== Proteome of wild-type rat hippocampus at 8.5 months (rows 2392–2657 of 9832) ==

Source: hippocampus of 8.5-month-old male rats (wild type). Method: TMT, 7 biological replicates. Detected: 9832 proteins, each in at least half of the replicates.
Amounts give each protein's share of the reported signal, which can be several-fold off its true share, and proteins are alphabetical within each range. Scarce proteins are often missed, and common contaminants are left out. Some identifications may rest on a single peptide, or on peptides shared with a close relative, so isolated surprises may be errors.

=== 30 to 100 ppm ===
gene	protein_id	name
Abl2	F1M0N1	Tyrosine-protein kinase
Acaa1a	P21775	3-ketoacyl-CoA thiolase A, peroxisomal
Acadm	P08503	Medium-chain specific acyl-CoA dehydrogenase, mitochondrial
Acsl5	O88813	Long-chain-fatty-acid--CoA ligase 5
Adar	P55266	Double-stranded RNA-specific adenosine deaminase
Adcy2	P26769	Adenylate cyclase type 2
Adcy5	Q04400	Adenylate cyclase type 5
Adcyap1r1	P32215	Pituitary adenylate cyclase-activating polypeptide type I receptor
Adgrb2	D3ZN99	Adhesion G protein-coupled receptor B2
Ahsg	P24090	Alpha-2-HS-glycoprotein
Aip	Q5FWY5	AH receptor-interacting protein
Alad	P06214	Delta-aminolevulinic acid dehydratase
Apoa1	P04639	Apolipoprotein A-I
Apool	Q5U1W6	MICOS complex subunit
Arf6	P62332	ADP-ribosylation factor 6
Arfgap2	Q3MID3	ADP-ribosylation factor GTPase-activating protein 2
Arfip2	Q6AY65	Arfaptin-2
Arih1	D3ZXL1	E3 ubiquitin-protein ligase ARIH1
Arl15	F1M6C4	ADP-ribosylation factor-like protein 15
Armc8	F1M943	Armadillo repeat-containing protein 8
Aspscr1	F1LR71	ASPSCR1 tether for SLC2A4, UBX domain containing
Atad1	Q505J9	Outer mitochondrial transmembrane helix translocase
Bcl2l13	D3ZT71	Bcl2-like 13
Bpgm	Q7TP58	Phosphoglycerate mutase
Bpnt2	D4AD37	Golgi-resident adenosine 3',5'-bisphosphate 3'-phosphatase
Btf3l4	D4A3I4	Transcription factor BTF3
Cab39l	Q5XIJ7	Calcium binding protein 39-like
Carmil2	D3ZC15	Capping protein regulator and myosin 1 linker 2
Ccdc25	D4AAU6	Coiled-coil domain-containing protein 25
Ccdc47	Q5U2X6	PAT complex subunit CCDC47
Cd200	P04218	OX-2 membrane glycoprotein
Cd44	D3ZGF1	CD44 antigen
Cdh11	F1MAH6	Cadherin 11
Celf5	D4A8V0	CUGBP, Elav-like family member 5
Cert1	D4ACN6	Ceramide transfer protein
Chga	P10354	Chromogranin-A
Chmp2a	B2RZB5	
Chmp2b	F1M8B7	Charged multivesicular body protein 2B
Chmp7	D4A7H9	Charged multivesicular body protein 7
Chp1	P61023	Calcineurin B homologous protein 1
Cisd2	D4AAE9	CDGSH iron sulfur domain 2
Cldn34e	D4A2S9	Claudin 34E
Cmbl	Q7TP52	Carboxymethylenebutenolidase homolog
Cmpk2	D3ZC63	UMP-CMP kinase 2, mitochondrial
Coasy	Q5XIA5	Bifunctional coenzyme A synthase
Cope	G3V8Q1	Coatomer subunit epsilon
Cpsf6	D3ZPL1	Cleavage and polyadenylation specificity factor subunit 6
Crbn	Q56AP7	Protein cereblon
Creld1	Q4V7F2	Protein disulfide isomerase Creld1
Crip2	P36201	Cysteine-rich protein 2
Cryz	Q6AYT0	Quinone oxidoreductase
Cspg4	Q00657	Chondroitin sulfate proteoglycan 4
Ctps2	Q5U2N0	CTP synthase 2
Cyb5r4	A0A0G2JSK2	Cytochrome b5 reductase 4
Daam2	A0A0G2K988	Dishevelled associated activator of morphogenesis 2
Dennd5a	G3V7Q0	DENN domain-containing protein 5A
Dhrs7	D4A0T8	Dehydrogenase/reductase 7
Diras1	D4A304	DIRAS family GTPase 1
Dnajc10	Q498R3	DnaJ homolog subfamily C member 10
Dnajc8	A0A0G2K751	DnaJ homolog subfamily C member 8
Dock11	A0A0G2JV16	Dedicator of cytokinesis 11
Dpp9	M0R781	dipeptidyl-peptidase IV
Ehd4	Q8R3Z7	EH-domain containing 4
Eif3m	D3ZAZ0	Eukaryotic translation initiation factor 3 subunit M
Eif4e	P63074	Eukaryotic translation initiation factor 4E
Emc8	Q5FVL2	ER membrane protein complex subunit 8
Eml4	A0A0G2K2Z0	Echinoderm microtubule-associated protein-like 4
Ephx2	Q5RKK3	Bifunctional epoxide hydrolase 2
Erh	B2RYQ5	Enhancer of rudimentary homolog
Erlec1	D3ZF97	Endoplasmic reticulum lectin
Evl	O08719	Ena/VASP-like protein
Fam91a1	B2RYP3	Fam91a1 protein
Fcho2	D3ZYR1	F-BAR domain only protein 2
Fkbp2	D3ZZR9	peptidylprolyl isomerase
G2	F1LXC7	RIKEN cDNA D430041D05 gene like
Gatm	A0A140TA89	Glycine amidinotransferase
Gba1	B2RYC9	Glucosylceramidase
Gcc2	D3ZZL9	GRIP and coiled-coil domain-containing protein 2
Gclm	P48508	Glutamate--cysteine ligase regulatory subunit
Gfm2	F1LMZ4	Ribosome-releasing factor 2, mitochondrial
Gfod1	D3ZR63	
Gfus	G3V762	GDP-L-fucose synthase
Gga1	Q5FVF3	Golgi associated, gamma adaptin ear containing, ARF binding protein 1
Gipc1	Q9Z254	PDZ domain-containing protein GIPC1
Gmpr	F1LRV6	GMP reductase
Golga4	A0A0G2JUE4	
Gorasp2	Q68G33	Golgi reassembly stacking protein 2
Gpcpd1	Q80VJ4	Glycerophosphocholine phosphodiesterase GPCPD1
Gsk3a	P18265	Glycogen synthase kinase-3 alpha
Gspt2	A0A096MJE3	G1 to S phase transition 2
Gsta6	Q6AXY0	Glutathione S-transferase A6
Hcn2	Q9JKA9	Potassium/sodium hyperpolarization-activated cyclic nucleotide-gated channel 2
Hdgfl3	Q923W4	Hepatoma-derived growth factor-related protein 3
Hecw2	D4ADD3	HECT-type E3 ubiquitin transferase
Hip1	G3V8Y8	Huntingtin interacting protein 1
Hist2h2ab	D3ZWE0	
Hist3h2ba	D3ZNZ9	Histone H2B
Hmgcl	P97519	Hydroxymethylglutaryl-CoA lyase, mitochondrial
Hmgn5	M0R5F8	High mobility group nucleosome binding domain 5
Hnrnpa0	F1M3H8	Heterogeneous nuclear ribonucleoprotein A0
Homer2	O88801	Homer protein homolog 2
Hspa13	O35162	Heat shock 70 kDa protein 13
Hycc2	Q4V7D4	Family with sequence similarity 126, member B
Isoc1	F2Z3T7	Isochorismatase domain-containing protein 1
Itgb2	B2RYB8	Integrin beta
Khdrbs3	F1LMN8	KH RNA binding domain containing, signal transduction associated 3
Ksr1	D3ZHL1	non-specific serine/threonine protein kinase
Lin7c	Q792I0	Protein lin-7 homolog C
LOC100911847	Q6PDV6	
Luc7l2	B2RYP6	RNA-binding protein Luc7-like
Luc7l3	D3ZFB2	Luc7-like protein
Lxn	Q64361	Latexin
Lzts3	G3V8V8	Leucine zipper tumor suppressor family member 3
Magohb	F1M0X6	Mago homolog B, exon junction complex subunit
Manf	P0C5H9	Mesencephalic astrocyte-derived neurotrophic factor
Map7	A0A0G2KB52	Microtubule-associated protein 7
Mark1	O08678	Serine/threonine-protein kinase MARK1
Mblac2	D4A249	Acyl-coenzyme A thioesterase MBLAC2
Mctp1	D4ABL6	Multiple C2 and transmembrane domain-containing protein 1
Mia2	D3ZVL1	MIA SH3 domain ER export factor 2
Mpc2	P38718	Mitochondrial pyruvate carrier 2
Mras	P97538	Ras-related protein M-Ras
Mrps27	D4A3E8	Small ribosomal subunit protein mS27
Mrps36	M0R776	
Mt-nd4	P05508	NADH-ubiquinone oxidoreductase chain 4
Mtap	A0A0G2K583	S-methyl-5'-thioadenosine phosphorylase
Mtss2	D4A3S6	MTSS I-BAR domain containing 2
Mydgf	M0R3V4	
Myl6bl1	D3ZHA7	Myosin light chain 6B like 1
Myo7a	Q8CJE3	Myosin VIIA
Naa35	Q6DKG0	N-alpha-acetyltransferase 35, NatC auxiliary subunit
Necab1	Q9ESB5	N-terminal EF-hand calcium-binding protein 1
Nhlrc2	D3ZLM5	NHL repeat-containing protein 2
Nid1	F1LM84	Nidogen 1
Nop56	Q4KLK7	Nucleolar protein 56
Nrbp2	A0A0G2JT23	Nuclear receptor-binding protein 2
Nrp2	O35276	Neuropilin-2
Ntrk3	Q03351	NT-3 growth factor receptor
Nudt5	A0A140TAD1	ADP-sugar pyrophosphatase
Oxsm	G3V6R7	3-oxoacyl-[acyl-carrier-protein] synthase, mitochondrial
Paip1	A0A0G2JVP5	Polyadenylate-binding protein-interacting protein 1
Palm3	D4A1J3	Paralemmin 3
Pals1	B4F7E7	Protein PALS1
Papss1	A0A0G2K0L0	Bifunctional 3'-phosphoadenosine 5'-phosphosulfate synthase 1
Pcm1	A0A0G2K0X1	Pericentriolar material 1
Pcsk2	P28841	Neuroendocrine convertase 2
Pcyox1l	B5DEI0	Pcyox1l protein
Pdcd10	Q6NX65	Programmed cell death protein 10
Pdcd6	G3V7W1	Programmed cell death protein 6
Pde4b	P14646	3',5'-cyclic-AMP phosphodiesterase 4B
Pdxdc1	B5DFK8	Pyridoxal-dependent decarboxylase domain-containing protein 1
Pelo	Q5XIP1	Protein pelota homolog
Pgap1	Q765A7	GPI inositol-deacylase
Phka1	F1LLZ7	Phosphorylase b kinase regulatory subunit
Pla2g6	P97570	85/88 kDa calcium-independent phospholipase A2
Plekhg1	D4AE81	Pleckstrin homology and RhoGEF domain containing G1
Pls1	A0A0G2QC04	Plastin 1
Pmm2	B5DF46	Phosphomannomutase
Pnpo	O88794	Pyridoxine-5'-phosphate oxidase
Ppih	D4A5R0	Peptidyl-prolyl cis-trans isomerase
Ppm1f	Q9WVR7	Protein phosphatase 1F
Ppp1r13b	A0A0G2KB61	Protein phosphatase 1, regulatory subunit 13B
Ppp1r2	P50411	Protein phosphatase inhibitor 2
Prmt8	F1LWG2	Protein arginine methyltransferase 8
Prpf40a	D3ZJ92	Pre-mRNA-processing factor 40 homolog A
Psme2	Q63798	Proteasome activator complex subunit 2
Pten	O54857	Phosphatidylinositol 3,4,5-trisphosphate 3-phosphatase and dual-specificity protein phosphatase PTEN
Pyroxd2	Q68FT3	Pyridine nucleotide-disulfide oxidoreductase domain-containing protein 2
Rab21	Q6AXT5	Ras-related protein Rab-21
Rab39a	D3ZZP2	small monomeric GTPase
Rab3b	Q63941	Ras-related protein Rab-3B
Rab4b	P51146	Ras-related protein Rab-4B
Rae1	Q3SWS8	mRNA export factor
Ranbp3	M0R5Q3	RAN binding protein 3
Ranbp6	D4A634	Ran-binding protein 6
Rap1b	Q62636	Ras-related protein Rap-1b
Raph1	D4ADX8	Ras association (RalGDS/AF-6) and pleckstrin homology domains 1
Rbm25l1	D3Z8R4	
Rbsn	D3ZL11	Rabenosyn, RAB effector
Rcc2	F1LVV4	Protein RCC2
Rcn1	D3ZUB0	Reticulocalbin-1
Reep2	M0R8C1	
Reln	F1LM29	Reelin
Reps1	A0A0G2JZY3	RALBP1 associated Eps domain containing 1
Rexo2	Q5U1X1	Oligoribonuclease, mitochondrial
Rftn2	D3ZII1	Raftlin family member 2
Rilpl1	D3ZUQ0	RILP-like protein 1
Rnmt	Q5U2U7	mRNA cap guanine-N(7) methyltransferase
Robo1	F1LQI2	Roundabout guidance receptor 1
Rpl18	P12001	Large ribosomal subunit protein eL18
Rpl22	Q6PDV8	Large ribosomal subunit protein eL22
Rpl37a	P61515	Large ribosomal subunit protein eL43
Rplp1	P19944	Large ribosomal subunit protein P1
Rps6ka2	F1M7N7	Ribosomal protein S6 kinase
Rragc	Q0D2L6	Ras-related GTP-binding protein
Rras2	Q5BJU0	RAS related 2
Rsu1	D4A8F2	Ras suppressor protein 1
Rtca	Q68FS8	RNA 3'-terminal phosphate cyclase
Rundc3a	F1LRZ9	RUN domain-containing protein 3A
Sap18	G3V7F6	Histone deacetylase complex subunit SAP18
Sash1	F1LU97	SAM and SH3 domain containing 1
Scn8a	O88420	Sodium channel protein type 8 subunit alpha
Scyl1	Q5M9F8	N-terminal kinase-like protein
Sdcbp	Q9JI92	Syntenin-1
Sec24b	D3ZW15	SEC24 homolog B, COPII coat complex component
Serpina3l	P05544	Serine protease inhibitor A3L
Shtn1	A0MZ67	Shootin-1
Slc25a24	B1WC67	Mitochondrial adenyl nucleotide antiporter SLC25A24
Slc2a1	P11167	Solute carrier family 2, facilitated glucose transporter member 1
Slc2a13	Q921A2	Proton myo-inositol cotransporter
Slc38a3	Q9JHZ9	Sodium-coupled neutral amino acid transporter 3
Slc44a2	B4F795	Choline transporter-like protein 2
Slit1	F1LS74	Slit homolog 1 protein
Smu1	Q99M63	WD40 repeat-containing protein SMU1
Snap29	Q9JI56	Synaptosomal-associated protein 29
Snrpb	P17136	Small nuclear ribonucleoprotein-associated protein B
Spast	A0A0G2K590	Spastin
Speg	Q63638	Striated muscle-specific serine/threonine-protein kinase
Spock2	A0A0G2K946	SPARC/osteonectin, cwcv and kazal like domains proteoglycan 2
Spr	P18297	Sepiapterin reductase
Srpk2	A0A0G2JX62	non-specific serine/threonine protein kinase
Ssrp1	Q04931	FACT complex subunit SSRP1
Stim2	D4A5X1	Stromal interaction molecule 2
Supt5h	E9PTB2	Transcription elongation factor SPT5
Supv3l1	Q5EBA1	ATP-dependent RNA helicase SUPV3L1, mitochondrial
Susd2	D3ZEV8	
Tagln2	Q5XFX0	Transgelin-2
Tamm41	D3ZKT0	Phosphatidate cytidylyltransferase, mitochondrial
Tbc1d13	D4AEG7	TBC1 domain family member 13
Tbc1d9b	F1LRL4	TBC1 domain family member 9B
Tceal6	M0RBL8	Transcription elongation factor A like 3
Tex2	G3V9L1	Testis expressed 2
Tgm2	Q9WVJ6	Protein-glutamine gamma-glutamyltransferase 2
Tial1	Q5BJN3	Nucleolysin TIAR
Tiprl	A2VCX1	TIP41-like protein
Tkfc	Q4KLZ6	Triokinase/FMN cyclase
Tmed2	Q63524	Transmembrane emp24 domain-containing protein 2
Tomm20	Q62760	Mitochondrial import receptor subunit TOM20 homolog
Tomm22	Q75Q41	Mitochondrial import receptor subunit TOM22 homolog
Tomm40	G3V8F5	Translocase of outer mitochondrial membrane 40
Tph2	Q8CGU9	Tryptophan 5-hydroxylase 2
Tpm1	A0A0G2JSQ4	
Tppp3	Q5PPN5	Tubulin polymerization-promoting protein family member 3
Tra2b	P62997	Transformer-2 protein homolog beta
Trim32	Q66H79	E3 ubiquitin-protein ligase TRIM32
Tsc1	Q9Z136	Hamartin
Tsfm	Q9QYU2	Elongation factor Ts, mitochondrial
Tsn	A0A1B0GWQ7	Translin
Tsnax	Q9JHB5	Translin-associated protein X
Tspan7	F1M8Y2	
Tubgcp2	B2RYP8	
Tubgcp3	A0A0G2JUU7	Tubulin gamma complex component 3
Uap1l1	B5DEH4	UDP-N-acetylhexosamine pyrophosphorylase-like protein 1
Ubr3	D4A7F0	E3 ubiquitin-protein ligase
Vac14	Q80W92	Protein VAC14 homolog
Vamp1	Q63666	Vesicle-associated membrane protein 1
Vipas39	A0A0G2K5Y1	Spermatogenesis-defective protein 39 homolog
Vps33a	Q63615	Vacuolar protein sorting-associated protein 33A
Vps36	B1H248	Vacuolar protein-sorting-associated protein 36
Vwa8	A0A0G2K3W1	von Willebrand factor A domain-containing protein 8
Wasf3	M0R7F3	Wiskott-Aldrich syndrome protein family member
Washc4	D4A7I6	WASH complex subunit 4
Wdfy1	A0A0G2K3L8	WD repeat and FYVE domain-containing protein 1
Wdr82	M0R565	WD repeat-containing protein 82
Xpo5	D3ZQE8	Exportin-5
Zfyve1	D4A3T4	Zinc finger FYVE domain-containing protein 1